Liver proteome of chow-fed male C57BL/6J mice [1-259 of 3627]

Livers were taken from adult male C57BL/6J mice fed a standard chow diet and analysed by label-free shotgun proteomics. These animals are the lean reference group in a study of how high-fat and ketogenic diets change fatty liver. Livers were collected after an overnight fast.

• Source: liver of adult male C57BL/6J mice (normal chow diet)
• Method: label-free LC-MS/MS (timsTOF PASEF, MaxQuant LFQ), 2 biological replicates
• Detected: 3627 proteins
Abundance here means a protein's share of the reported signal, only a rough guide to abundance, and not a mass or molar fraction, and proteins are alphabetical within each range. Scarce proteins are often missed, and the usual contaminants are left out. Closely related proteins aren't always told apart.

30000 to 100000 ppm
• Cps1 [Q8C196]

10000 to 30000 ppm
• Acaa2 [Q8BWT1]
• Adh1 [P00329]
• Alb [P07724]
• Aldob [Q91Y97]
• Fabp1 [P12710]
• Gstp1 [P19157]
• Hbb-b1 [P02088]

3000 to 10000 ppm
• Acaa1b [Q8VCH0]
• Acox1 [Q9R0H0]
• Acsl1 [P41216]
• Actb [P60710]
• Ahcy [P50247]
• Akr1c6 [P70694]
• Aldh1a1 [P24549]
• Aldh1l1 [Q8R0Y6]
• Aldh2 [P47738]
• Aldh6a1 [Q9EQ20]
• Arg1 [Q61176]
• Asl [Q91YI0]
• Ass1 [P16460]
• Atp5f1a [Q03265]
• Atp5f1b [P56480]
• Bhmt [O35490]
• Ca3 [P16015]
• Cat [P24270]
• Ddt [O35215]
• Eef1a1 [P10126]
• Eno1 [P17182]
• Ephx2 [P34914]
• Etfa [Q99LC5]
• Fasn [P19096]
• Fbp1 [Q9QXD6]
• Gapdh [P16858]
• Glud1 [P26443]
• Glul [P15105]
• Gnmt [Q9QXF8]
• Got2 [P05202]
• Gpx1 [P11352]
• Gsta3 [P30115]
• Gstm1 [P10649]
• Hba [P01942]
• Hmgcs2 [P54869]
• Hpd [P49429]
• Hsp90ab1 [P11499]
• Hspa5 [P20029]
• Hspa8 [P63017]
• Hspa9 [P38647]
• Hspd1 [P63038]
• Krt18 [P05784]
• Krt8 [P11679]
• Mat1a [Q91X83]
• Mdh1 [P14152]
• Mdh2 [P08249]
• Otc [P11725]
• P4hb [P09103]
• Pc [Q05920]
• Pgk1 [P09411]
• Pygl [Q9ET01]
• Rgn [Q64374]
• Sardh [Q99LB7]
• Selenbp2 [Q63836]
• Sod1 [P08228]
• Sord [Q64442]
• Uox [P25688]

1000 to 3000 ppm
• Aadac [Q99PG0]
• Aass [Q99K67]
• Abat [P61922]
• Acadl [P51174]
• Acads [Q07417]
• Acadvl [P50544]
• Acat1 [Q8QZT1]
• Acat2 [Q8CAY6]
• Acly [Q91V92]
• Aco1 [P28271]
• Aco2 [Q99KI0]
• Acsf2 [Q8VCW8]
• Acsm1 [Q91VA0]
• Actn4 [P57780]
• Adh5 [P28474]
• Adk [P55264]
• Akr1a1 [Q9JII6]
• Aldh4a1 [Q8CHT0]
• Aldh7a1 [Q9DBF1]
• Aldh8a1 [Q8BH00]
• Aldh9a1 [Q9JLJ2]
• Anxa6 [P14824]
• Aox3 [G3X982]
• Atp1a1 [Q8VDN2]
• Atp5pd [Q9DCX2]
• Calr [P14211]
• Ces1d [Q8VCT4]
• Ces1f [Q91WU0]
• Ces3a [Q63880]
• Cltc [Q68FD5]
• Csad [Q9DBE0]
• Cth [Q8VCN5]
• Cyb5a [P56395]
• Cyb5r3 [Q9DCN2]
• Cyp2c29 [Q64458]
• Cyp2c50 [Q91X77]
• Cyp2d26 [Q8CIM7]
• Cyp2f2 [P33267]
• Dbi [P31786]
• Decr1 [Q9CQ62]
• Dld [O08749]
• Dmgdh [Q9DBT9]
• Echs1 [Q8BH95]
• Eef2 [P58252]
• Ehhadh [Q9DBM2]
• Ephx1 [Q9D379]
• Etfb [Q9DCW4]
• Etfdh [Q921G7]
• Fah [P35505]
• Fh [P97807]
• Fmo5 [P97872]
• Ftcd [Q91XD4]
• Ftl1 [P29391]
• Glo1 [Q9CPU0]
• Glyat [Q91XE0]
• Got1 [P05201]
• Gpd1 [P13707]
• Gpt [Q8QZR5]
• Gstz1 [Q9WVL0]
• H2ac11/H2ac4/Hist1h2an/… [C0HKE5]
• H4c1 [P62806]
• Haao [Q78JT3]
• Hacl1 [Q9QXE0]
• Hadha [Q8BMS1]
• Hadhb [Q99JY0]
• Hal [P35492]
• Hgd [O09173]
• Hist1h2bp/H2bc12/H2bc4/… [Q8CGP2]
• Hsd11b1 [P50172]
• Hsd17b4 [P51660]
• Hsp90aa1 [P07901]
• Hsp90b1 [P08113]
• Hspe1 [Q64433]
• Idh1 [O88844]
• Idh2 [P54071]
• Inmt [P40936]
• Iqgap2 [Q3UQ44]
• Lap3 [Q9CPY7]
• Ldha [P06151]
• Me1 [P06801]
• Mgst1 [Q91VS7]
• Mthfd1 [Q922D8]
• Mttp [O08601]
• Mup18/Mup6/Mup11 [A2BIM8]
• Myh9 [Q8VDD5]
• Nme2 [Q01768]
• Pah [P16331]
• Pdia3 [P27773]
• Pgam1 [Q9DBJ1]
• Pgm1 [Q9D0F9]
• Pklr [P53657]
• Por [P37040]
• Ppa1 [Q9D819]
• Ppia [P17742]
• Prdx1 [P35700]
• Prdx6 [O08709]
• Pzp [Q61838]
• Qdpr [Q8BVI4]
• Rdh7 [O88451]
• Rida [P52760]
• Rpn1 [Q91YQ5]
• Rps27a/Uba52/Ubb/… [P62983]
• Scp2 [P32020]
• Sdha [Q8K2B3]
• Shmt1 [P50431]
• Slc25a13 [Q9QXX4]
• Slc25a5 [P51881]
• Slc27a2 [O35488]
• Snd1 [Q78PY7]
• Sptan1 [P16546]
• Stab2 [Q8R4U0]
• Suclg2 [Q9Z2I8]
• Tf [Q921I1]
• Tkfc [Q8VC30]
• Tkt [P40142]
• Tpi1 [P17751]
• Tst [P52196]
• Tuba1c/Tuba8 [P68373]
• Tubb4b [P68372]
• Ugp2 [Q91ZJ5]
• Ugt2b17 [P17717]
• Uqcrc1 [Q9CZ13]
• Uqcrc2 [Q9DB77]
• Uroc1 [Q8VC12]
• Vcp [Q01853]
• Ywhae [P62259]

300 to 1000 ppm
• Abcd3 [P55096]
• Abhd14b [Q8VCR7]
• Acadm [P45952]
• Actc1/Acta1 [P68033]
• Aifm1 [Q9Z0X1]
• Ak2 [Q9WTP6]
• Ak3 [Q9WTP7]
• Akr1c13 [Q8VC28]
• Akr1d1 [Q8VCX1]
• Akr7a2 [Q8CG76]
• Aldh1a7 [O35945]
• Aldh3a2 [P47740]
• Apoa1 [Q00623]
• Atp5f1c [Q91VR2]
• Atp5po [Q9DB20]
• Bdh1 [Q80XN0]
• Bphl [Q8R164]
• C3 [P01027]
• Calm3/Calm2/Calm1 [P0DP28]
• Cbr1 [P48758]
• Cox4i1 [P19783]
• Cyp27a1 [Q9DBG1]
• Cyp2d10 [P24456]
• Cyp3a11 [Q64459]
• Cyp4a14 [O35728]
• Dpys [Q9EQF5]
• Eci1 [P42125]
• Esd [Q9R0P3]
• Flnb [Q80X90]
• Gbe1 [Q9D6Y9]
• Gcdh [Q60759]
• Gdi2 [Q61598]
• Gpi [P06745]
• Grhpr [Q91Z53]
• Hdlbp [Q8VDJ3]
• Hnrnpa2b1 [O88569]
• Ivd [Q9JHI5]
• Khk [P97328]
• Kif27 [Q7M6Z4]
• Maob [Q8BW75]
• Mug1 [P28665]
• Ndrg2 [Q9QYG0]
• Ndufs1 [Q91VD9]
• Pbld1 [Q9DCG6]
• Pcca [Q91ZA3]
• Pck1 [Q9Z2V4]
• Pdia4 [P08003]
• Pebp1 [P70296]
• Phb1 [P67778]
• Rack1 [P68040]
• Rplp2 [P99027]
• Rpsa [P14206]
• Rrbp1 [Q99PL5]
• Sdhb [Q9CQA3]
• Sec14l2 [Q99J08]
• Serpina1d [Q00897]
• Slc27a5 [Q4LDG0]
• Sod2 [P09671]
• Spr [Q64105]
• Suclg1 [Q9WUM5]
• Sult1a1 [P52840]
• Tufm [Q8BFR5]
• Uba1 [Q02053]
• Ugdh [O70475]
• Ugt1a1 [Q63886]
• Ugt1a6 [Q64435]
• Uqcrfs1 [Q9CR68]
• Vdac1 [Q60932]

The most abundant proteins are classic hepatocyte enzymes, including the urea cycle enzymes Cps1, Arg1, Ass1 and Asl, fructose metabolism (Aldob) and alcohol and aldehyde dehydrogenases. Hemoglobin chains rank high because liver holds a lot of blood.